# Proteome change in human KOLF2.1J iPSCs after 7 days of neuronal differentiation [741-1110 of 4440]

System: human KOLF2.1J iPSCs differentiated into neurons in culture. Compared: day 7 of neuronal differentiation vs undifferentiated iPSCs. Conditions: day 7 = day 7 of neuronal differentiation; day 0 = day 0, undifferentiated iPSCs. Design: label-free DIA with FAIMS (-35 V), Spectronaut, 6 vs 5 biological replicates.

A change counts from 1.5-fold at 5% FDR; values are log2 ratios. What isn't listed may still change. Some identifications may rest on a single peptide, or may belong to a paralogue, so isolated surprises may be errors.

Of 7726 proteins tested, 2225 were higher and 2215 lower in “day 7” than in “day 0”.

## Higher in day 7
gene name	log2 ratio	q
MAN2B2	+3.4	0.01
AKR1C2	+3.4	3e-06
RBP1	+3.4	7e-10
PREX1	+3.4	5e-12
ANTXR2	+3.3	1e-09
GDPD1	+3.3	5e-10
DOCK11	+3.3	4e-07
GALNT16	+3.3	2e-07
TRIM3	+3.3	4e-12
SEPTIN3	+3.3	3e-07
ONECUT3	+3.3	8e-07
CBX8	+3.3	2e-06
NIPSNAP3A	+3.3	1e-06
BASP1	+3.3	4e-09
FBXL16	+3.3	8e-07
DPP6	+3.3	2e-07
STX12	+3.3	2e-08
HECA	+3.3	0.02
TRIM36	+3.3	1e-09
ACSL1	+3.3	2e-11
TUBAL3	+3.3	0.005
ABCA3	+3.3	0.02
MPP2	+3.3	3e-12
BHMT	+3.2	0.002
TNC	+3.2	1e-05
PLXNA1	+3.2	7e-11
SENP7	+3.2	6e-06
SYT1	+3.2	2e-10
ZFTA	+3.2	0.01
C2CD2L	+3.2	0.04
RAB6B	+3.2	4e-08
MACROH2A2	+3.2	9e-10
CDC42EP4	+3.1	6e-09
GATM	+3.1	6e-09
INHBE	+3.1	6e-09
GREB1	+3.1	6e-09
NCAN	+3.1	9e-09
TMEM120B	+3.1	2e-08
PDZRN3	+3.1	3e-06
HID1	+3.1	1e-07
PLEKHA6	+3.1	1e-09
GDAP1	+3.1	2e-10
SIRT2	+3.1	4e-07
LNPK	+3.1	9e-11
CYB5R1	+3.1	3e-09
CCDC82	+3.1	6e-05
PPFIA3	+3.1	5e-10
PPM1E	+3.1	6e-10
NRXN1	+3.1	9e-06
LCOR	+3.1	3e-05
IGDCC3	+3.1	2e-12
POU3F2	+3.1	3e-08
DOCK6	+3.1	9e-12
TUBB8	+3.1	2e-09
FYTTD1	+3.1	2e-11
ANKRD13A	+3.1	5e-09
CRMP1	+3.1	2e-12
CADM2	+3.0	9e-07
CALCOCO2	+3.0	0.0002
CES2	+3.0	0.001
RAB3A	+3.0	5e-09
CA4	+3.0	0.0008
SIPA1L2	+3.0	1e-11
CPEB4	+3.0	4e-08
PTPRD	+3.0	6e-11
NNT	+3.0	7e-12
RADIL	+3.0	0.01
AGPAT1	+3.0	9e-06
FRMD5	+3.0	5e-10
HERC1	+3.0	8e-07
AKT1	+3.0	6e-09
RET	+3.0	5e-07
SRGAP3	+3.0	3e-06
TMEM143	+2.9	0.03
STX2	+2.9	1e-09
PPP3CC	+2.9	3e-08
GNG2	+2.9	4e-08
SNAP91	+2.9	6e-06
HNRNPA0	+2.9	1e-08
PCYOX1L	+2.9	8e-06
MAP3K12	+2.9	0.0001
WIPI1	+2.9	5e-08
CRELD1	+2.9	4e-07
HSPA12A	+2.9	3e-07
SHF	+2.9	4e-09
LRCH1	+2.9	3e-08
MAPK8IP3	+2.9	3e-05
GPM6B	+2.9	6e-08
MAPRE3	+2.9	1e-08
RTN4	+2.9	6e-10
KLHDC8B	+2.9	0.006
DDHD2	+2.9	3e-09
YWHAG	+2.9	6e-06
AP3B2	+2.9	7e-11
KIF5C	+2.9	2e-11
B4DLN1	+2.8	2e-10
PPP1R9B	+2.8	2e-07
AMN1	+2.8	0.0007
PPM1L	+2.8	5e-07
RASA4B/RASA4	+2.8	5e-06
NEO1	+2.8	2e-09
PSD3	+2.8	7e-09
OSBPL5	+2.8	2e-09
MICAL1	+2.8	8e-12
TBC1D24	+2.8	6e-10
OLFM1	+2.8	0.05
RIMS3	+2.8	3e-08
H1-10	+2.8	4e-05
CDH2	+2.8	2e-08
PAM16	+2.8	9e-12
PDPK1	+2.8	6e-11
ACSF2	+2.8	2e-11
RAB9B	+2.8	0.002
H3BN98	+2.8	0.02
ABHD13	+2.8	0.0009
LOXL3	+2.8	0.0001
FBXL20	+2.8	0.0001
PACC1	+2.8	2e-06
FZD3	+2.8	2e-08
MYO5C	+2.8	0.0006
PPP1R17	+2.8	5e-09
ELMOD2	+2.7	9e-10
RAB2B	+2.7	1e-06
GAA	+2.7	2e-11
NRIP1	+2.7	0.006
ALDH1L2	+2.7	0.002
GPC1	+2.7	4e-12
TMX4	+2.7	4e-08
EPB41	+2.7	1e-10
DYNC1I1	+2.7	0.05
RAD51D	+2.7	0.009
SUN2	+2.7	4e-07
VAMP2	+2.7	5e-08
PTGR3	+2.7	1e-06
CNTNAP1	+2.7	2e-09
ZNF664	+2.7	3e-08
SEC11C	+2.7	1e-11
RTN4RL2	+2.7	4e-07
DDAH2	+2.7	4e-09
EPHA4	+2.7	9e-12
BAZ2B	+2.7	2e-09
TMEM198	+2.7	0.002
SYT11	+2.7	0.002
SH3PXD2A	+2.7	6e-10
TSPAN13	+2.7	4e-06
SCRN1	+2.7	2e-11
ATAD2B	+2.7	3e-10
GNAI1	+2.7	7e-09
RPS27A	+2.7	0.02
ZNF70	+2.7	0.0001
OGFRL1	+2.6	1e-05
GNAO1	+2.6	2e-12
DIP2C	+2.6	3e-09
MAPK12	+2.6	6e-09
PAK3	+2.6	9e-06
TMLHE	+2.6	4e-09
SCCPDH	+2.6	7e-11
TMEM63B	+2.6	3e-06
ALDH1A1	+2.6	3e-05
LAMA5	+2.6	2e-10
CORO2B	+2.6	2e-06
TENM4	+2.6	6e-08
ADCY9	+2.6	3e-06
PTP4A1	+2.6	0.0006
GEM/RRAD/REM2	+2.6	2e-05
RGS12	+2.6	1e-06
PKDCC	+2.6	8e-08
MLLT3	+2.6	1e-07
SNX18	+2.6	6e-10
CLIP2	+2.6	9e-10
EFNB2	+2.6	2e-07
SEMA6D	+2.6	0.0001
TTC7B	+2.6	2e-09
PDLIM3	+2.6	6e-07
CD200	+2.6	1e-05
PAK5	+2.6	0.04
MSI1	+2.6	5e-12
RNF26	+2.6	1e-06
NLGN2	+2.6	7e-08
ABHD11	+2.6	4e-05
ARHGAP33	+2.6	0.03
GAREM2	+2.5	3e-05
TBC1D19	+2.5	0.02
ASAP1	+2.5	4e-08
CPT1C	+2.5	2e-07

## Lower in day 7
gene	log2 ratio	q
GTF2H2/GTF2H2C	-2.7	2e-05
CLUH	-2.7	1e-10
IQGAP3	-2.7	4e-08
POLD2	-2.6	5e-07
KIF15	-2.6	1e-07
NCAPG	-2.6	3e-10
TMT1A	-2.6	7e-09
PLTP	-2.6	8e-06
DPH2	-2.6	4e-07
LARP4	-2.6	3e-05
MOB3B	-2.6	0.0002
ECT2	-2.6	6e-05
MAD2L1	-2.6	9e-10
ZC3H8	-2.6	0.0003
TLN1	-2.6	8e-10
IPO4	-2.6	9e-10
NASP	-2.6	1e-10
ZC3H15	-2.6	2e-06
CCDC86	-2.6	2e-06
RRM2	-2.6	7e-05
ELP6	-2.6	0.009
GALNT7	-2.6	7e-09
THEMIS2	-2.6	6e-05
KRT8	-2.6	3e-10
NQO1	-2.6	7e-09
MYO1E	-2.6	2e-06
ABHD4	-2.6	3e-06
POLA1	-2.6	8e-07
PPP2R5A	-2.6	5e-07
SLC1A5	-2.6	3e-07
FGFBP3	-2.6	2e-08
ATR	-2.6	5e-06
IPPK	-2.6	0.0008
KNTC1	-2.5	2e-08
CSRP1	-2.5	1e-09
PALB2	-2.5	0.004
ARHGEF4	-2.5	0.0002
TTC27	-2.5	7e-09
IQGAP1	-2.5	1e-11
PDZD4	-2.5	5e-06
TTC38	-2.5	1e-06
CDC123	-2.5	1e-10
DNAAF5	-2.5	8e-08
MRPL55	-2.5	0.0005
UTP3	-2.5	0.0001
USP28	-2.5	0.0005
FHL2	-2.5	1e-11
FAM117A	-2.5	0.0005
CPT1A	-2.5	4e-07
CDK4	-2.5	1e-08
KIF11	-2.5	0.02
UPP1	-2.5	3e-06
RPA2	-2.5	8e-08
ENPP1	-2.5	6e-07
FOXJ3	-2.5	8e-05
C1GALT1	-2.5	2e-05
VWA5A	-2.5	5e-09
ZBTB24	-2.5	0.04
HYPK	-2.5	0.01
PARD6B	-2.5	0.0004
FHL3	-2.5	2e-05
TXLNG	-2.5	2e-07
NACC1	-2.5	3e-09
N4BP2	-2.5	3e-07
SPAG5	-2.5	3e-08
TLK1	-2.5	6e-05
KIF23	-2.5	1e-05
TPRN	-2.4	3e-06
SUFU	-2.4	1e-06
P3H4	-2.4	0.004
LMO4	-2.4	3e-09
KCTD1	-2.4	0.0004
ANXA3	-2.4	2e-08
FTH1	-2.4	0.01
PCM1	-2.4	2e-10
ALKBH8	-2.4	0.0002
ORC6	-2.4	3e-06
HEATR5A	-2.4	0.0002
HACL1	-2.4	3e-07
KIF4A	-2.4	7e-07
UBAC1	-2.4	0.0009
ZWILCH	-2.4	8e-05
TBC1D4	-2.4	9e-10
ZHX2	-2.4	8e-08
NCAPD2	-2.4	5e-11
KIFC1	-2.4	4e-09
CNN2	-2.4	1e-10
ZBTB1	-2.4	0.0002
PIR	-2.4	3e-05
MAGI1	-2.4	8e-09
DHX34	-2.4	9e-08
TPST2	-2.4	8e-06
CCDC152	-2.4	8e-07
EPHA2	-2.4	3e-06
ACO1	-2.4	7e-09
PPRC1	-2.4	0.05
CCDC6	-2.3	9e-06
LIN28A	-2.3	1e-09
CCDC77	-2.3	7e-05
TCEAL4	-2.3	5e-06
GLI3	-2.3	6e-05
GGA2	-2.3	7e-07
SPDL1	-2.3	7e-05
PRKCZ	-2.3	0.0002
GPX8	-2.3	4e-09
KLF16	-2.3	9e-06
ITM2C	-2.3	4e-09
PPFIBP1	-2.3	2e-06
NEDD1	-2.3	1e-08
IGFBP2	-2.3	2e-07
TIMELESS	-2.3	2e-07
LUZP1	-2.3	1e-10
TOPBP1	-2.3	5e-07
RSAD1	-2.3	7e-05
HSF1	-2.3	1e-05
KIAA1671	-2.3	2e-06
IPO8	-2.3	0.0001
SATB1	-2.3	0.0001
PRC1	-2.3	3e-06
AEN	-2.3	2e-06
FAM83F	-2.3	3e-06
R3HCC1L	-2.3	0.005
NOLC1	-2.3	3e-06
TTC39C	-2.3	4e-06
WDR4	-2.3	0.0001
CBS	-2.3	9e-10
GFPT2	-2.3	9e-08
FGD1	-2.3	0.02
NOA1	-2.3	8e-10
ZFAND5	-2.2	4e-06
RAB34	-2.2	9e-09
RNF213	-2.2	9e-09
UCK2	-2.2	8e-09
TSR2	-2.2	0.0004
DYNC2I2	-2.2	0.0002
KIF7	-2.2	0.0006
DNMT1	-2.2	3e-09
DENND11	-2.2	2e-06
CCNH	-2.2	2e-05
ANXA4	-2.2	6e-06
MOV10	-2.2	1e-05
WRAP53	-2.2	1e-07
TOP3A	-2.2	0.0001
POLE3	-2.2	7e-10
CARMIL1	-2.2	3e-06
NIBAN2	-2.2	7e-06
AGTRAP	-2.2	1e-08
TRMT1	-2.2	4e-05
C1orf122	-2.2	2e-07
MUC19	-2.2	1e-05
PIK3R2	-2.2	1e-05
ERI1	-2.2	2e-05
TRHDE	-2.2	2e-08
USP6NL	-2.2	0.001
RNASEH2A	-2.2	5e-09
ABT1	-2.2	6e-05
FLNA	-2.2	7e-11
LPP	-2.2	7e-07
POLD1	-2.2	2e-09
ZNF121	-2.2	6e-06
ZNF616	-2.2	0.03
LIMD1	-2.2	5e-07
SFRP1	-2.2	5e-09
CFAP298	-2.2	1e-05
KNOP1	-2.2	9e-10
CHEK2	-2.1	7e-09
LENG1	-2.1	0.0005
CWC27	-2.1	3e-06
CHAC2	-2.1	8e-05
BCOR	-2.1	1e-05
ZNF649	-2.1	7e-05
NUDT9	-2.1	2e-06
YRDC	-2.1	2e-07
NECTIN1	-2.1	4e-05
RECQL5	-2.1	1e-06
FANCI	-2.1	1e-08
SHMT1	-2.1	5e-06
ASB3	-2.1	0.0002
AAMP	-2.1	1e-10
FANCF	-2.1	0.0008
RPUSD2	-2.1	0.001
G3BP1	-2.1	3e-10
FABP7	-2.1	5e-05
MITD1	-2.1	5e-05
PRDM14	-2.1	8e-07